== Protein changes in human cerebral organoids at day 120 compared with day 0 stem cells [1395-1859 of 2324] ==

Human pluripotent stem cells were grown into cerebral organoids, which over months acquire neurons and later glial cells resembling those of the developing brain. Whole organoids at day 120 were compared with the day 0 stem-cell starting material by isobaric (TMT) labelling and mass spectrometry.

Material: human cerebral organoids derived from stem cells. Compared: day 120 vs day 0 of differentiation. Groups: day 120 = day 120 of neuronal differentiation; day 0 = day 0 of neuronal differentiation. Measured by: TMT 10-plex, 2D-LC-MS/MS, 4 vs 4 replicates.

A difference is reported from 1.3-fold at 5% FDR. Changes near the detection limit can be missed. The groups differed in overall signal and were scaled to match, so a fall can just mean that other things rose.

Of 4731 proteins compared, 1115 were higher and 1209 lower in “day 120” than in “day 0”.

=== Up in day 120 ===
gene,accession,fold,consistent_replicates,q
CNP,P09543,1.7-fold,4/4,0.0005
NIT2,Q9NQR4,1.7-fold,4/4,0.001
FARP1,Q9Y4F1,1.7-fold,4/4,0.02
GLUL,P15104,1.7-fold,4/4,0.0005
ACOT7,O00154,1.7-fold,4/4,0.0004
BLVRB,P30043,1.7-fold,4/4,0.002
BPNT1,O95861,1.7-fold,4/4,0.0008
SPTBN2,O15020,1.7-fold,4/4,0.0003
SPTAN1,A0A0D9SF54,1.7-fold,4/4,0.0003
CLASP2,O75122,1.7-fold,4/4,0.003
CAMKV,Q8NCB2,1.6-fold,4/4,0.002
ANXA5,P08758,1.6-fold,4/4,0.001
GAMT,Q14353,1.6-fold,3/3,0.03
TRIO,O75962,1.6-fold,4/4,0.001
GPC1,P35052,1.6-fold,4/4,0.0003
NBEA,Q8NFP9,1.6-fold,4/4,0.002
ABHD10,Q9NUJ1,1.6-fold,4/4,0.003
VAC14,Q08AM6,1.6-fold,4/4,0.003
RTL8C/RTL8A/RTL8B,A6ZKI3,1.6-fold,3/3,0.03
PTGR3,Q8N4Q0,1.6-fold,4/4,0.01
RRAGA/RRAGB,Q7L523,1.6-fold,4/4,0.003
CNDP2,Q96KP4,1.6-fold,4/4,0.0001
AGL,P35573,1.6-fold,4/4,0.005
ADD1,P35611,1.6-fold,4/4,0.002
SRI,P30626,1.6-fold,4/4,0.004
RELCH,Q9P260,1.6-fold,4/4,0.03
ASRGL1,Q7L266,1.6-fold,4/4,0.002
OSBPL2,Q9H1P3,1.6-fold,4/4,0.003
TSG101,Q99816,1.6-fold,4/4,0.0003
PMVK,Q15126,1.6-fold,4/4,0.0008
EIF2B1,Q14232,1.6-fold,4/4,0.004
ABR,Q12979,1.6-fold,4/4,0.006
CTSB,P07858,1.6-fold,4/4,0.01
MEST,Q5EB52,1.6-fold,4/4,0.0006
PRKAR2B,P31323,1.6-fold,4/4,0.01
Mgu,P10746,1.6-fold,3/3,0.01
PSMB5,P28074,1.6-fold,4/4,0.0004
HINT1,P49773,1.6-fold,4/4,0.0005
IDUA,P35475,1.6-fold,4/4,0.01
CMBL,Q96DG6,1.6-fold,4/4,0.003
MVD,P53602,1.6-fold,4/4,0.006
RUSF1,Q96GQ5,1.6-fold,4/4,0.001
PRXL2B,Q8TBF2,1.6-fold,4/4,0.003
DCTN4,Q9UJW0,1.6-fold,4/4,0.0004
AP2S1,P53680,1.6-fold,4/4,0.0005
ATP9A,O75110,1.6-fold,4/4,0.002
PCSK1,P29120,1.6-fold,4/4,0.02
PGM1,P36871,1.6-fold,4/4,0.008
PDAP1,Q13442,1.6-fold,4/4,0.0008
HSDL1,Q3SXM5,1.6-fold,4/4,0.0004
MDH1,P40925,1.6-fold,4/4,0.0003
VTA1,Q9NP79,1.6-fold,4/4,0.004
GATM,P50440,1.6-fold,4/4,0.0004
DYNC1I2,Q13409,1.6-fold,4/4,0.002
COMMD3,Q9UBI1,1.6-fold,4/4,0.008
TLN2,Q9Y4G6,1.6-fold,4/4,0.006
IMPA1,P29218,1.6-fold,4/4,0.001
PFDN5,Q99471,1.6-fold,4/4,0.001
USP15,Q9Y4E8,1.6-fold,2/2,0.05
OXCT1,P55809,1.6-fold,4/4,0.0004
PSMA6,P60900,1.6-fold,4/4,0.001
PRXL2A,Q9BRX8,1.6-fold,4/4,0.0008
ROBO1,Q9Y6N7,1.6-fold,2/2,0.03
COPS2,P61201,1.6-fold,4/4,0.001
ARPC2,O15144,1.6-fold,4/4,0.0002
SRSF12,Q8WXF0,1.6-fold,4/4,0.005
UBA2,Q9UBT2,1.6-fold,4/4,0.0007
PTPRZ1,P23471,1.6-fold,4/4,0.02
DCTN2,Q13561,1.6-fold,4/4,0.0007
RAB35,Q15286,1.6-fold,4/4,0.003
OLA1,Q9NTK5,1.6-fold,4/4,0.0007
RAB22A,Q9UL26,1.6-fold,4/4,0.002
MAP2K2,P36507,1.6-fold,4/4,0.008
NUCKS1,Q9H1E3,1.6-fold,4/4,0.006
PREX1,Q8TCU6,1.6-fold,4/4,0.005
CCNY,Q8ND76,1.6-fold,3/3,0.03
FKBP1A,P62942,1.6-fold,4/4,0.004
MACROH2A2,Q9P0M6,1.6-fold,4/4,0.0003
CLTC,Q00610,1.6-fold,4/4,0.0001
CNPY4,Q8N129,1.6-fold,4/4,0.0009
ST13/ST13P5/ST13P4,P50502,1.6-fold,4/4,0.001
RAB18,Q9NP72,1.6-fold,4/4,0.0009
EEA1,Q15075,1.6-fold,4/4,0.002
PITPNA,Q00169,1.6-fold,4/4,0.001
APPL2,Q8NEU8,1.6-fold,4/4,0.009
MYCBP2,O75592,1.6-fold,3/3,0.04
ATP2B1,P20020,1.6-fold,4/4,0.0005
BTBD17,A6NE02,1.6-fold,4/4,0.004
ATP6V0A1,Q93050,1.6-fold,4/4,0.0005
SLC25A12,O75746,1.6-fold,4/4,0.002
DIPK2A,Q8NDZ4,1.6-fold,4/4,0.005
GNPDA1,P46926,1.6-fold,4/4,0.0004
DNM1L,O00429,1.6-fold,4/4,0.0003
SORBS1,Q9BX66,1.6-fold,4/4,0.003
CMAS,Q8NFW8,1.6-fold,4/4,0.0004
SNX15,Q9NRS6,1.6-fold,2/2,0.05
AP1B1,Q10567,1.6-fold,4/4,0.0007
HDAC6,Q9UBN7,1.6-fold,3/3,0.006
PSMD10,O75832,1.6-fold,4/4,0.0004
NAPG,Q99747,1.6-fold,4/4,0.002
SMARCD3,Q6STE5,1.6-fold,3/3,0.01
PAIP1,Q9H074,1.6-fold,4/4,0.002
H2AX,P16104,1.6-fold,4/4,0.0003
UBE2N,P61088,1.6-fold,4/4,0.0008
HOOK3,Q86VS8,1.6-fold,4/4,0.01
ASAP3,Q8TDY4,1.6-fold,2/2,0.05
MAPRE2,Q15555,1.6-fold,4/4,0.005
HOMER1,Q86YM7,1.6-fold,3/3,0.01
HPRT1,P00492,1.6-fold,4/4,0.0005
EXOC1,Q9NV70,1.6-fold,4/4,0.001
CUTA,O60888,1.6-fold,4/4,0.001
MACROH2A1,O75367,1.6-fold,4/4,0.005
CXADR,P78310,1.6-fold,4/4,0.0009
PSMB7,Q99436,1.6-fold,4/4,0.001
TMX4,Q9H1E5,1.6-fold,4/4,0.003
NGLY1,Q96IV0,1.6-fold,4/4,0.006
FMR1,Q06787,1.6-fold,4/4,0.002
NAXD,Q8IW45,1.6-fold,4/4,0.01
CAPZB,B1AK88,1.6-fold,4/4,0.0004
FTO,Q9C0B1,1.6-fold,4/4,0.0008
SFXN1,Q9H9B4,1.6-fold,4/4,0.0004
DBN1,Q16643,1.6-fold,4/4,0.0002
TRIM2,Q9C040,1.6-fold,4/4,0.0008
PDPK1/PDPK2P,O15530,1.6-fold,4/4,0.009
COPS6,Q7L5N1,1.6-fold,4/4,0.0004
ARFGAP1,Q8N6T3,1.6-fold,3/3,0.02
PSMD8,P48556,1.6-fold,4/4,0.01
CAMSAP1,Q5T5Y3,1.6-fold,4/4,0.007
KIF5A,Q12840,1.6-fold,4/4,0.02
RAB24,Q969Q5,1.6-fold,3/3,0.009
TTC28,Q96AY4,1.6-fold,4/4,0.03
NAGLU,P54802,1.6-fold,4/4,0.006
EPS15,P42566,1.6-fold,3/3,0.03
CHCHD2/CHCHD2P9,Q9Y6H1,1.6-fold,3/3,0.04
MYO18A,Q92614,1.5-fold,4/4,0.0008
ZNF512B,Q96KM6,1.5-fold,3/3,0.04
VAPA,Q9P0L0,1.5-fold,4/4,0.0003
NCDN,Q9UBB6,1.5-fold,4/4,0.02
ARF1/ARF3,P84077,1.5-fold,4/4,0.0002
B4GAT1,O43505,1.5-fold,2/2,0.04
VAT1L,Q9HCJ6,1.5-fold,4/4,0.006
PPCS,Q9HAB8,1.5-fold,4/4,0.003
SH3GLB2,Q9NR46,1.5-fold,4/4,0.004
PPM1A,P35813,1.5-fold,3/3,0.009
ATP6V1E1,P36543,1.5-fold,4/4,0.001
MSI2,Q96DH6,1.5-fold,4/4,0.0007
AKR1B1,P15121,1.5-fold,4/4,0.0007
CHMP4B,Q9H444,1.5-fold,4/4,0.001
PHF20L1,A8MW92,1.5-fold,4/4,0.004
TM9SF1,O15321,1.5-fold,4/4,0.01
SEC31A,O94979,1.5-fold,4/4,0.0006
RBSN,Q9H1K0,1.5-fold,4/4,0.01
NAGA,P17050,1.5-fold,4/4,0.01
NSFL1C,Q9UNZ2,1.5-fold,4/4,0.002
ENSA,O43768,1.5-fold,4/4,0.03
APPL1,Q9UKG1,1.5-fold,4/4,0.005
ARHGEF7,Q14155,1.5-fold,3/3,0.01
EXOC3,O60645,1.5-fold,4/4,0.002
NT5C,Q8TCD5,1.5-fold,3/3,0.04
IDH2,P48735,1.5-fold,4/4,0.0003
NLGN2,Q8NFZ4,1.5-fold,4/4,0.01
SLC25A22,Q9H936,1.5-fold,4/4,0.001
TFG,A0A6Q8PFC4,1.5-fold,4/4,0.04
RAB3D,O95716,1.5-fold,4/4,0.005
PSMB1,P20618,1.5-fold,4/4,0.0008
MTAP,Q13126,1.5-fold,4/4,0.004
TMLHE,Q9NVH6,1.5-fold,4/4,0.007
FARSA,Q9Y285,1.5-fold,4/4,0.0008
GLIPR2,Q9H4G4,1.5-fold,4/4,0.02
MECP2,P51608,1.5-fold,4/4,0.009
PAAF1,Q9BRP4,1.5-fold,2/2,0.05
TENM4,Q6N022,1.5-fold,3/3,0.03
LGALSL,Q3ZCW2,1.5-fold,4/4,0.02
BNIP1,Q12981,1.5-fold,4/4,0.005
ANKMY2,Q8IV38,1.5-fold,4/4,0.01
DCHS1,Q96JQ0,1.5-fold,3/3,0.02
USP47,Q96K76,1.5-fold,4/4,0.001
DNPH1,O43598,1.5-fold,4/4,0.005
NUDT2,P50583,1.5-fold,3/3,0.02
PPM1L,Q5SGD2,1.5-fold,4/4,0.04
FARSB,Q9NSD9,1.5-fold,4/4,0.001
EIF4B,P23588,1.5-fold,4/4,0.01
FYN,P06241,1.5-fold,3/3,0.03
GAA,P10253,1.5-fold,4/4,0.006
LDHB,P07195,1.5-fold,4/4,0.0003
SNCG,O76070,1.5-fold,3/3,0.03
ERGIC1,Q969X5,1.5-fold,4/4,0.0009
ARPC4,P59998,1.5-fold,4/4,0.0009
LYRM1,O43325,1.5-fold,3/3,0.05
DNPEP,Q9ULA0,1.5-fold,4/4,0.008
ACP2,P11117,1.5-fold,4/4,0.006
PPP6R2,O75170,1.5-fold,4/4,0.01
DIS3L2,Q8IYB7,1.5-fold,4/4,0.006
NANS,Q9NR45,1.5-fold,4/4,0.001
ANXA6,P08133,1.5-fold,4/4,0.0004
REEP5,Q00765,1.5-fold,2/2,0.03
DNM2,P50570,1.5-fold,4/4,0.001
C11orf68,Q9H3H3,1.5-fold,4/4,0.01
CELSR2,Q9HCU4,1.5-fold,4/4,0.006
C2CD5,Q86YS7,1.5-fold,4/4,0.02
RPRD1B,Q9NQG5,1.5-fold,4/4,0.003
PSMB4,P28070,1.5-fold,4/4,0.002
CLGN,O14967,1.5-fold,4/4,0.003
SH3BGRL3,Q9H299,1.5-fold,4/4,0.03
CUL2,Q13617,1.5-fold,4/4,0.004
STK39,Q9UEW8,1.5-fold,4/4,0.003
GOLGA3,Q08378,1.5-fold,4/4,0.003
BPNT2,Q9NX62,1.5-fold,4/4,0.003
HSPA1B/HSPA1A,P0DMV9,1.5-fold,4/4,0.0003
ARSB,P15848,1.5-fold,4/4,0.001
GNL1,P36915,1.5-fold,4/4,0.001
ISYNA1,Q9NPH2,1.5-fold,4/4,0.002
STIP1,P31948,1.5-fold,4/4,0.001
RABGGTA,Q92696,1.5-fold,3/3,0.03
SMAP1,Q8IYB5,1.5-fold,4/4,0.002
RHOA,P61586,1.5-fold,4/4,0.0004
DRAP1,Q14919,1.5-fold,2/2,0.03
RAB10,P61026,1.5-fold,4/4,0.0006
CCT6A,P40227,1.5-fold,4/4,0.0003
PTPRF,P10586,1.5-fold,4/4,0.002
NIPSNAP2,O75323,1.5-fold,4/4,0.01
RAB5B,P61020,1.5-fold,4/4,0.005
RDX,P35241,1.5-fold,4/4,0.01
DENR,O43583,1.5-fold,4/4,0.004
DHRS7,Q9Y394,1.5-fold,4/4,0.005
MAP4,P27816,1.5-fold,4/4,0.004
TMCC1,O94876,1.5-fold,4/4,0.04
PSAT1,Q9Y617,1.5-fold,4/4,0.0003
WNT8B,Q93098,1.5-fold,4/4,0.01
PITHD1,Q9GZP4,1.5-fold,4/4,0.01
ARF6,P62330,1.5-fold,4/4,0.004
LASP1,Q14847,1.5-fold,4/4,0.006

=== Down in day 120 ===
gene_name,protein_id,fold,consistent_replicates,q
NDUFA10,O95299,1.7-fold,4/4,0.0004
KRR1,Q13601,1.6-fold,4/4,0.002
ANO6,Q4KMQ2,1.6-fold,3/3,0.02
RFC5,P40937,1.6-fold,4/4,0.001
RPS16,P62249,1.6-fold,4/4,0.0002
WDHD1,O75717,1.6-fold,4/4,0.003
XPO5,Q9HAV4,1.6-fold,4/4,0.0007
CHD1L,Q86WJ1,1.6-fold,3/3,0.02
RHOT2,Q8IXI1,1.6-fold,3/3,0.04
ABCF2,Q9UG63,1.6-fold,4/4,0.003
TPM3,A0A087WWU8,1.6-fold,4/4,0.0002
GCDH,Q92947,1.6-fold,4/4,0.002
SSRP1,Q08945,1.6-fold,4/4,0.0002
PANK3/PANK2/PANK1,Q9H999,1.6-fold,3/3,0.004
SRBD1,Q8N5C6,1.6-fold,3/3,0.01
SNU13,P55769,1.6-fold,4/4,0.003
PCNA,P12004,1.6-fold,4/4,0.01
LEMD3,Q9Y2U8,1.6-fold,4/4,0.001
NDUFA8,P51970,1.6-fold,4/4,0.0003
HNRNPA1/HNRNPA1L2/HNRNPA1L3,P09651,1.6-fold,4/4,0.0006
POLR2H,P52434,1.6-fold,4/4,0.002
RPS3,P23396,1.6-fold,4/4,0.0001
ANO10,Q9NW15,1.6-fold,4/4,0.0007
BRWD3,Q6RI45,1.6-fold,2/2,0.02
RPL26/RPL26L1,P61254,1.6-fold,4/4,0.003
EXOSC5,Q9NQT4,1.6-fold,3/3,0.007
SLC35A4,L0R6Q1,1.6-fold,4/4,0.006
DIMT1,Q9UNQ2,1.6-fold,2/2,0.03
NOL10,Q9BSC4,1.6-fold,4/4,0.003
SLC25A5,P05141,1.6-fold,4/4,0.0002
TMEM97,Q5BJF2,1.6-fold,4/4,0.0007
MLEC,Q14165,1.6-fold,4/4,0.0003
SHMT2,P34897,1.6-fold,4/4,0.0001
CDC73,Q6P1J9,1.6-fold,4/4,0.001
TMX2,Q9Y320,1.6-fold,4/4,0.001
TRMT1,Q9NXH9,1.6-fold,3/3,0.02
HNRNPA2B1,P22626,1.6-fold,4/4,0.0005
NDUFS7,O75251,1.6-fold,4/4,0.001
PRDX4,Q13162,1.6-fold,4/4,0.001
DARS2,Q6PI48,1.6-fold,4/4,0.0003
RFC2,P35250,1.6-fold,4/4,0.002
NDUFAF2,Q8N183,1.6-fold,4/4,0.0008
MTREX,P42285,1.6-fold,4/4,0.0003
PLOD2,O00469,1.6-fold,3/3,0.02
PABPC1,P11940,1.6-fold,4/4,0.0002
DUT,P33316,1.6-fold,4/4,0.003
SPG7,Q9UQ90,1.6-fold,3/3,0.01
ACTN1,P12814,1.6-fold,4/4,0.0008
ZHX2,Q9Y6X8,1.6-fold,3/3,0.02
ADAM17,P78536,1.6-fold,3/3,0.02
MRE11,P49959,1.6-fold,4/4,0.001
AIFM1,O95831,1.6-fold,4/4,0.0002
PMM2,O15305,1.6-fold,2/2,0.03
HSPA14,Q0VDF9,1.6-fold,3/3,0.003
PMPCB,O75439,1.6-fold,4/4,0.0005
ANXA2/ANXA2P2,P07355,1.6-fold,4/4,0.001
RPS25,P62851,1.6-fold,4/4,0.0002
RANGAP1,P46060,1.6-fold,4/4,0.0004
ANXA4,P09525,1.6-fold,3/3,0.01
SETDB1,Q15047,1.6-fold,4/4,0.005
GTF3C2,Q8WUA4,1.6-fold,4/4,0.03
CYB5A,P00167,1.6-fold,4/4,0.002
GFM2,Q969S9,1.6-fold,3/3,0.04
OGFOD1,Q8N543,1.6-fold,4/4,0.02
IKBIP,Q70UQ0,1.6-fold,2/2,0.03
WAPL,Q7Z5K2,1.6-fold,4/4,0.005
MFAP1,P55081,1.6-fold,4/4,0.007
RPL22,P35268,1.6-fold,4/4,0.0005
PALS2,Q9NZW5,1.6-fold,4/4,0.001
TRA2A,Q13595,1.6-fold,4/4,0.008
RPS9,P46781,1.6-fold,4/4,0.0002
EED,O75530,1.6-fold,4/4,0.002
RPL11,P62913,1.6-fold,4/4,0.0002
TCF12,Q99081,1.6-fold,3/3,0.02
NUP54,Q7Z3B4,1.6-fold,4/4,0.002
RPS11,P62280,1.6-fold,4/4,0.0005
NDUFB10,O96000,1.6-fold,4/4,0.0005
EXOSC3,Q9NQT5,1.6-fold,3/3,0.04
ANKLE2,Q86XL3,1.6-fold,3/3,0.02
CRABP2,P29373,1.6-fold,4/4,0.001
AGPS,O00116,1.6-fold,4/4,0.0003
SPCS3,P61009,1.6-fold,4/4,0.0003
YTHDF2,Q9Y5A9,1.6-fold,4/4,0.003
BRD7,Q9NPI1,1.6-fold,2/2,0.05
AUH,Q13825,1.6-fold,4/4,0.005
RBBP7,Q16576,1.6-fold,4/4,0.0006
FKBP8,Q14318,1.6-fold,4/4,0.002
KAT7,O95251,1.6-fold,4/4,0.002
SF3B6,Q9Y3B4,1.6-fold,4/4,0.008
PLCB3,Q01970,1.6-fold,4/4,0.007
TRIP13,Q15645,1.6-fold,3/3,0.01
IPO8,O15397,1.6-fold,2/2,0.04
NLN,Q9BYT8,1.6-fold,4/4,0.0003
TSR1,Q2NL82,1.6-fold,2/2,0.05
RPS15A,P62244,1.6-fold,4/4,0.0008
PELP1,Q8IZL8,1.6-fold,4/4,0.0008
GATAD2A,Q86YP4,1.6-fold,3/3,0.03
PDPR,Q8NCN5,1.6-fold,4/4,0.0006
RBMX,P38159,1.6-fold,4/4,0.005
SRSF3,P84103,1.6-fold,4/4,0.0007
STAG2,Q8N3U4,1.6-fold,4/4,0.0005
COL6A1,P12109,1.6-fold,4/4,0.004
MRPL27,Q9P0M9,1.6-fold,4/4,0.008
UQCRH/UQCRHL,P07919,1.6-fold,4/4,0.005
EIF6,P56537,1.6-fold,4/4,0.009
SLC25A6,P12236,1.6-fold,4/4,0.0002
NDUFB11,Q9NX14,1.6-fold,4/4,0.006
NSUN5,Q96P11,1.6-fold,3/3,0.03
CLUH,O75153,1.6-fold,4/4,0.005
NDC1,Q9BTX1,1.6-fold,4/4,0.004
LBR,Q14739,1.6-fold,4/4,0.01
EXOSC8,Q96B26,1.6-fold,4/4,0.005
RPL10A,P62906,1.6-fold,4/4,0.0009
ZCCHC3,Q9NUD5,1.6-fold,4/4,0.002
ATAD3A,Q9NVI7,1.6-fold,4/4,0.0002
NDUFB2,O95178,1.6-fold,3/3,0.05
SMC6,Q96SB8,1.6-fold,4/4,0.01
TIMM8A,O60220,1.6-fold,4/4,0.001
SMARCB1,Q12824,1.6-fold,4/4,0.007
SNW1,Q13573,1.6-fold,4/4,0.001
FKBP5,Q13451,1.6-fold,4/4,0.006
NDUFV1,P49821,1.6-fold,4/4,0.0003
SMARCA5,O60264,1.6-fold,4/4,0.0002
BTAF1,O14981,1.6-fold,3/3,0.02
TMEM259,Q4ZIN3,1.6-fold,3/3,0.02
RPS10/RPS10P5,P46783,1.6-fold,4/4,0.003
ENY2,Q9NPA8,1.6-fold,3/3,0.008
TARS2,Q9BW92,1.5-fold,4/4,0.005
IK,Q13123,1.5-fold,4/4,0.005
FEN1,P39748,1.5-fold,4/4,0.01
RPL10,P27635,1.5-fold,4/4,0.0005
SMARCE1,Q969G3,1.5-fold,4/4,0.001
TST,Q16762,1.5-fold,3/3,0.02
PTPN12,Q05209,1.5-fold,4/4,0.003
GTF3C1,Q12789,1.5-fold,4/4,0.002
HNRNPL,P14866,1.5-fold,4/4,0.0009
BPTF,Q12830,1.5-fold,4/4,0.006
TMEM33,P57088,1.5-fold,4/4,0.0005
MRPS2,Q9Y399,1.5-fold,4/4,0.007
RBBP6,Q7Z6E9,1.5-fold,3/3,0.02
NAP1L1,P55209,1.5-fold,4/4,0.001
SAFB2,Q14151,1.5-fold,4/4,0.001
DNAJA2,O60884,1.5-fold,4/4,0.0003
RFC1,P35251,1.5-fold,3/3,0.01
GAR1,Q9NY12,1.5-fold,4/4,0.001
RPS4X,P62701,1.5-fold,4/4,0.0002
TXNDC12,O95881,1.5-fold,4/4,0.001
PTGES3,Q15185,1.5-fold,4/4,0.0005
CDC34,P49427,1.5-fold,4/4,0.003
RPS7,P62081,1.5-fold,4/4,0.0004
RPS6,P62753,1.5-fold,4/4,0.002
DEK,P35659,1.5-fold,4/4,0.0006
RPAP3,Q9H6T3,1.5-fold,4/4,0.004
PTBP3,O95758,1.5-fold,4/4,0.03
BMS1,Q14692,1.5-fold,4/4,0.03
RBM17,Q96I25,1.5-fold,4/4,0.0008
NUP58,Q9BVL2,1.5-fold,4/4,0.009
NDUFS1,P28331,1.5-fold,4/4,0.0006
AK2,P54819,1.5-fold,4/4,0.003
DIAPH1,O60610,1.5-fold,4/4,0.006
CDK2,P24941,1.5-fold,4/4,0.008
BUD13,Q9BRD0,1.5-fold,3/3,0.02
ZNF687,Q8N1G0,1.5-fold,3/3,0.01
INTS5,Q6P9B9,1.5-fold,4/4,0.02
VCL,P18206,1.5-fold,4/4,0.0007
MAP2K7,O14733,1.5-fold,3/3,0.02
PRPS2,P11908,1.5-fold,4/4,0.002
PRMT3,O60678,1.5-fold,2/2,0.04
SPCS2,Q15005,1.5-fold,4/4,0.0006
GHITM,Q9H3K2,1.5-fold,4/4,0.005
ANAPC1,Q9H1A4,1.5-fold,3/3,0.03
UBTF,P17480,1.5-fold,4/4,0.0004
NUP188,Q5SRE5,1.5-fold,4/4,0.003
PHB2,Q99623,1.5-fold,4/4,0.0009
GLDC,P23378,1.5-fold,4/4,0.0006
IQGAP1,P46940,1.5-fold,4/4,0.0007
RPS13,P62277,1.5-fold,4/4,0.0002
LARP1,Q6PKG0,1.5-fold,4/4,0.0008
MBD3,O95983,1.5-fold,4/4,0.002
ACAD10,Q6JQN1,1.5-fold,3/3,0.03
PPP4R1,Q8TF05,1.5-fold,4/4,0.008
ITPK1,Q13572,1.5-fold,4/4,0.009
CEP78,Q5JTW2,1.5-fold,3/3,0.05
ARFGAP2,Q8N6H7,1.5-fold,2/2,0.04
UQCC2,Q9BRT2,1.5-fold,3/3,0.05
RPN2,P04844,1.5-fold,4/4,0.0005
AAAS,Q9NRG9,1.5-fold,4/4,0.002
CPSF3,Q9UKF6,1.5-fold,4/4,0.006
PDIA4,P13667,1.5-fold,4/4,0.0008
COX6B1,P14854,1.5-fold,4/4,0.02
RPS10-NUDT3,A0A1W2PQS6,1.5-fold,4/4,0.006
RPSA,P08865,1.5-fold,4/4,0.003
RPLP0/RPLP0P6,P05388,1.5-fold,4/4,0.0006
TFIP11,Q9UBB9,1.5-fold,4/4,0.02
CDKAL1,Q5VV42,1.5-fold,3/3,0.02
RAD50,Q92878,1.5-fold,4/4,0.001
RBPJ,Q06330,1.5-fold,4/4,0.01
GPX7,Q96SL4,1.5-fold,2/2,0.04
CHCHD3,Q9NX63,1.5-fold,4/4,0.0005
MRPS15,P82914,1.5-fold,4/4,0.02
PNKP,Q96T60,1.5-fold,4/4,0.005
XPC,Q01831,1.5-fold,3/3,0.02
DNAJA1,P31689,1.5-fold,4/4,0.003
NUDCD1,Q96RS6,1.5-fold,4/4,0.0008
SRSF6,Q13247,1.5-fold,4/4,0.0009
CREBBP,Q92793,1.5-fold,4/4,0.02
MYO1B,O43795,1.5-fold,4/4,0.001
CALU,O43852,1.5-fold,4/4,0.002
TOMM40,O96008,1.5-fold,4/4,0.002
DHX29,Q7Z478,1.5-fold,4/4,0.01
HSPA5,P11021,1.5-fold,4/4,0.0003
STT3A,P46977,1.5-fold,4/4,0.001
DHX36,Q9H2U1,1.5-fold,4/4,0.02
SEC11A,P67812,1.5-fold,4/4,0.001
ATP1B3,P54709,1.5-fold,4/4,0.004
PXN,P49023,1.5-fold,3/3,0.04
MINPP1,Q9UNW1,1.5-fold,4/4,0.02
MAT2A,P31153,1.5-fold,4/4,0.01
ACIN1,Q9UKV3,1.5-fold,4/4,0.002
HNRNPU,Q00839,1.5-fold,4/4,0.0002
ANP32E,Q9BTT0,1.5-fold,4/4,0.001
YY2/YY1,O15391,1.5-fold,4/4,0.003
HIGD1A,Q9Y241,1.5-fold,4/4,0.02
CALR,P27797,1.5-fold,4/4,0.0009
KGD4,P82909,1.5-fold,4/4,0.004
HDHD5,Q9BXW7,1.5-fold,4/4,0.01
ACAA2,P42765,1.5-fold,4/4,0.0009
PRDX1,Q06830,1.5-fold,4/4,0.0003
GEMIN4,P57678,1.5-fold,4/4,0.02
NDUFB7,P17568,1.5-fold,4/4,0.003
LEO1,Q8WVC0,1.5-fold,2/2,0.03
PFN1,P07737,1.5-fold,4/4,0.0003
LMNA,P02545,1.5-fold,4/4,0.02